Title: HLA-DRB1 – HLA class II histocompatibility antigen, DRB1 beta chain, Homo sapiens [P01911] (entries 1 to 197 of 394)

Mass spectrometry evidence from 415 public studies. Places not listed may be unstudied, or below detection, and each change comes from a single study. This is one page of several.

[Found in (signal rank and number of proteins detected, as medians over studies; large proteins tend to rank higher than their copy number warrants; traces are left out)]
• LP-1 cells: #58 of 8100 (1 study)
• iPSC-derived microglia: #100 of 6500 (3 studies, 60 to 940)
• SD-1 cells: #100 of 5700 (1 study)
• CD8+ CAR-T cells: #130 of 6400 (1 study)
• iPSC-derived astrocytes (Homo sapiens with JC polyomavirus): #160 of 7600 (1 study)
• C1R cells: #97 of 2200 (1 study)
• lung adenocarcinoma: #160 of 4800 (2 studies, 110 to 200)
• monocyte-derived macrophages: #160 of 4300 (9 studies, middle half 110 to 320)
• ReN-derived astrocytes: #120 of 2300 (1 study)
• thyroid: #110 of 1900 (1 study)
• gastric tumor tissue immune cells: #110 of 1600 (1 study)
• naive B cells: #150 of 3300 (2 studies, 84 to 220)
• JJN-3 cells: #250 of 8400 (1 study)
• monocyte-derived dendritic cells: #140 of 2100 (1 study)
• vertebra bone marrow: #220 of 5400 (1 study)
• macrophages: #210 of 3600 (2 studies, 180 to 230)
• RPMI-8226 cells: #240 of 4500 (2 studies, 190 to 280)
• meninges: #210 of 3100 (1 study)
• B cells: #200 of 2900 (3 studies, 17 to 2000)
• chronic lymphocytic leukemia cells: #230 of 3600 (2 studies, 170 to 300)
• CFPAC-1 cells: #190 of 2300 (1 study)
• circulating osteoprogenitor cells: #220 of 2900 (1 study)
• bone marrow: #260 of 3800 (2 studies, 150 to 370)
• intestine: #210 of 2400 (2 studies, 150 to 260)
• OPM-2 cells: #410 of 8100 (1 study)
• MelJuSo cells: #390 of 6700 (1 study)
• thoracic aorta: #400 of 6800 (1 study)
• LN-229 cells: #270 of 2900 (1 study)
• gastric tumor tissue: #200 of 1500 (1 study)
• peripheral blood AML blasts: #420 of 5500 (1 study)
• bile duct: #410 of 4600 (1 study)
• jejunal mucosa: #510 of 6400 (1 study)
• MDA-MB-435 cells: #290 of 2000 (1 study)
• bronchoalveolar lavage fluid: #290 of 1900 (4 studies, 97 to 1300)
• temporal artery: #430 of 4200 (1 study)
• sonicate fluid: #350 of 2700 (1 study)
• lung airway cells: #260 of 1500 (1 study)
• pelvis bone marrow: #500 of 5500 (1 study)
• Ramos cells: #560 of 6600 (3 studies, 340 to 1600)
• oral squamous cell carcinoma: #500 of 4600 (1 study)
• urinary bladder: #510 of 4600 (1 study)
• melanoma tumor: #410 of 2700 (1 study)
• AML cells: #580 of 5400 (2 studies, 270 to 890)
• lung tumor: #550 of 4700 (5 studies, 130 to 2400)
• pancreatic stroma: #580 of 5300 (1 study)
• glomeruli: #320 of 1600 (3 studies, 300 to 550)
• epithelium overlying fibroblastic foci: #410 of 2500 (1 study)
• tonsil: #500 of 3600 (2 studies, 100 to 900)
• A375R cells: #630 of 5600 (1 study)
• abdominal aorta: #210 of 600 (1 study)
• skull bone marrow: #570 of 4300 (1 study)
• OSU-CLL cells: #260 of 840 (1 study)
• ileum: #530 of 3500 (1 study)
• pancreatic tumor epithelium: #510 of 3200 (1 study)
• CD34+ bone marrow cells: #580 of 4100 (1 study)
• Burkitt lymphoma tumor: #640 of 4900 (1 study)
• gastric tumor stroma: #360 of 1500 (1 study)
• monocytes: #510 of 3000 (3 studies, 490 to 1000)
• head and neck squamous cell carcinoma tumor: #900 of 9200 (1 study)
• epiretinal membrane: #320 of 1200 (1 study)
• decidua: #420 of 1900 (1 study)
• AMO-1 cells: #610 of 3900 (2 studies, 300 to 920)
• jejunal enterocytes: #790 of 6200 (1 study)
• peripheral blood leukemia cells: #780 of 5600 (3 studies, 520 to 1400)
• metastatic pancreatic ductal adenocarcinoma tumor: #880 of 7000 (1 study)
• subcutaneous adipose tissue: #670 of 3900 (3 studies, 270 to 1000)
• ME-1 cells: #810 of 5800 (1 study)
• thyroid gland: #700 of 4000 (3 studies, 620 to 1400)
• MV4-11 cells: #730 of 4300 (3 studies, 650 to 4700)
• ovarian carcinoma: #760 of 4400 (1 study)
• feces (microbial community with Homo sapiens): #460 of 1600 (1 study)
• carotid atherosclerotic plaque: #640 of 3000 (2 studies, 620 to 660)
• nasal mucosa: #730 of 4000 (1 study)
• SEM cells: #1000 of 8100 (1 study)
• ovarian tumor: #1000 of 7300 (3 studies, 780 to 1900)
• lymphoblastoid cells: #710 of 3600 (2 studies, 260 to 1200)
• microglia: #1000 of 7200 (1 study)
• breast: #800 of 4200 (4 studies, 530 to 2000)
• lymphoma cell lines: #1200 of 9100 (1 study)
• dermis: #630 of 2500 (2 studies, 170 to 1100)
• honeycomb cyst airway: #760 of 3500 (1 study)
• pancreatic tumor stroma: #560 of 1900 (1 study)
• intermediate monocytes: #830 of 4100 (1 study)
• pancreatic neuroendocrine neoplasm: #1100 of 7000 (1 study)
• terminal ileum: #510 of 1500 (1 study)
• occipital artery: #850 of 4200 (1 study)
• rectal cancer: #830 of 4000 (1 study)
• fibroblastic foci: #680 of 2700 (1 study)
• JeKo-1 cells: #990 of 5500 (1 study)
• femoral artery: #810 of 3600 (1 study)
• lung: #770 of 3200 (8 studies, middle half 440 to 1400)
• peripheral blood mononuclear cells: #1000 of 5900 (5 studies, 510 to 1900)
• EOL-1 cells: #1100 of 5900 (1 study)
• endometrium: #880 of 4000 (1 study)
• alveoli: #530 of 1400 (1 study)
• pancreatic tumor: #1000 of 5100 (4 studies, 320 to 1800)
• U-87 MG cells: #1000 of 5200 (4 studies, 680 to 2000)
• distal colon: #570 of 1600 (1 study)
• small intestine epithelium: #430 of 890 (1 study)
• proximal colon: #580 of 1600 (1 study)
• peripheral blood leukocytes: #940 of 4100 (1 study)
• duodenum: #540 of 1300 (2 studies, 490 to 590)
• feces: #380 of 610 (1 study)
• skull: #1000 of 4200 (2 studies, 360 to 1700)
• oral squamous cell carcinoma tissue: #650 of 1700 (1 study)
• kidney: #860 of 3000 (5 studies, 490 to 2300)
• breast tumor: #890 of 3100 (6 studies, 350 to 1400)
• vertebra: #1200 of 5700 (1 study)
• colorectal tumor: #1000 of 4000 (5 studies, 570 to 1700)
• OCI-AML5 cells: #1200 of 5900 (1 study)
• lung alveoli: #670 of 1700 (1 study)
• tumor: #1300 of 6200 (1 study)
• type 1 skeletal muscle fibers: #730 of 1900 (1 study)
• A375 cells: #1300 of 6000 (8 studies, middle half 840 to 2100)
• CD8+ T cells: #790 of 2100 (2 studies, 520 to 1100)
• type 2 skeletal muscle fibers: #750 of 1900 (1 study)
• SW1990 cells: #1400 of 7000 (1 study)
• iris: #910 of 2800 (1 study)
• colon: #1100 of 4300 (9 studies, middle half 870 to 1200)
• KG-1 cells: #1300 of 6000 (1 study)
• colorectal adenoma: #1300 of 5200 (2 studies)
• glomerulus: #660 of 1400 (5 studies, 200 to 800)
• skeletal muscle fibers: #750 of 1800 (3 studies, 650 to 780)
• craniopharyngioma: #1100 of 3600 (1 study)
• osteoblasts: #1500 of 7100 (1 study)
• vertebral bone marrow: #500 of 760 (1 study)
• pelvis: #1300 of 5400 (1 study)
• stratum corneum: #1100 of 3500 (1 study)
• liver: #1300 of 4700 (19 studies, middle half 940 to 1800)
• visceral adipose tissue: #920 of 2400 (2 studies, 870 to 960)
• pleura: #1400 of 5500 (1 study)
• MD55A3 cells: #1700 of 7700 (1 study)
• T2 cells: #1300 of 4700 (1 study)
• activated CD4+ T cells: #1100 of 3400 (1 study)
• skin: #1200 of 3400 (9 studies, middle half 860 to 1200)
• MDA-MB-231 cells: #1500 of 6000 (10 studies, middle half 800 to 2100)
• small airway: #1000 of 2600 (1 study)
• appendix: #900 of 2000 (1 study)
• kidney tubules: #1400 of 5000 (1 study)
• pancreas: #1600 of 6200 (3 studies, 1400 to 2000)
• iPSC-derived macrophages: #2100 of 9100 (1 study)
• RC-K8 cells: #1900 of 7800 (1 study)
• high-grade glioma: #1300 of 3500 (2 studies, 1000 to 1500)
• colon submucosa/wall: #1200 of 3000 (1 study)
• infrarenal aorta: #1100 of 2300 (1 study)
• kidney cortex: #1800 of 6200 (1 study)
• esophageal epithelium: #1100 of 2500 (1 study)
• kidney tubulointerstitium: #1900 of 6800 (1 study)
• melanoma: #1900 of 7300 (3 studies, 1400 to 3000)
• tubulointerstitium: #820 of 1300 (1 study)
• left ventricle myocardium: #1200 of 2700 (2 studies, 840 to 1600)
• myocardium: #1200 of 2800 (1 study)
• T cells: #1600 of 4400 (5 studies, 74 to 2200)
• right atrial appendage: #1500 of 3900 (1 study)
• glioblastoma primary cells: #1300 of 3200 (1 study)
• acute myeloid leukemia cells: #1600 of 4300 (1 study)
• ascending colon: #1100 of 2300 (1 study)
• cerebral cortex: #1900 of 6100 (2 studies, 1600 to 2200)
• lymph node: #1100 of 2000 (1 study)
• Calu-3 cells: #2100 of 7400 (2 studies, 1300 to 2900)
• exocrine pancreas: #2100 of 6700 (1 study)
• left atrium: #1800 of 5300 (1 study)
• meningioma: #1200 of 2100 (1 study)
• adrenal gland: #2000 of 5600 (2 studies, 1900 to 2000)
• heart: #1700 of 4300 (2 studies, 1700 to 1800)
• sputum: #1300 of 2600 (1 study)
• granulosa cells: #1500 of 3100 (2 studies, 1400 to 1500)
• thrombus: #1300 of 2300 (1 study)
• aortic valve: #1600 of 3800 (1 study)
• colon mucosa: #1800 of 4200 (3 studies, 1100 to 2100)
• THP-1 cells: #2200 of 6100 (6 studies, 650 to 4100)
• regulatory T cells: #1500 of 3100 (1 study)
• skeletal muscle: #1500 of 3100 (8 studies, middle half 1300 to 1900)
• mural thrombus: #1200 of 1700 (1 study)
• induced regulatory T cells: #1700 of 3500 (1 study)
• esophagus: #2200 of 5800 (3 studies, 340 to 3000)
• AML blasts: #2200 of 5800 (2 studies, 580 to 3900)
• alveolar type 2 epithelial cells: #1500 of 2600 (1 study)
• K029A cells: #2300 of 6300 (1 study)
• mitral valve: #1600 of 3000 (1 study)
• MM.1S cells: #2300 of 5900 (5 studies, 370 to 4600)
• RS4;11 cells: #2300 of 5800 (1 study)
• left ventricle: #2100 of 5000 (3 studies, 1900 to 3000)
• right atrium: #2200 of 5200 (2 studies, 1900 to 2500)
• CD34+ hematopoietic stem/progenitor cells: #2600 of 7000 (1 study)
• THP-1 macrophages: #2400 of 5500 (2 studies, 2000 to 2700)
• carotid artery: #1500 of 2200 (1 study)
• exocrine pancreas parenchyma: #1600 of 2500 (1 study)
• substantia nigra: #2400 of 5200 (1 study)
• uterine fluid: #1700 of 2400 (1 study)
• epidermis: #1700 of 2400 (2 studies, 1600 to 1800)
• SET-2 cells: #2600 of 5900 (1 study)
• SCaBER cells: #2500 of 5400 (1 study)
• SK-MEL-28 cells: #3700 of 11000 (1 study)
• NALM-6 cells: #3200 of 8100 (1 study)
• bone marrow mesenchymal stem cells: #2300 of 4000 (1 study)
• glioblastoma tumor: #2100 of 3100 (1 study)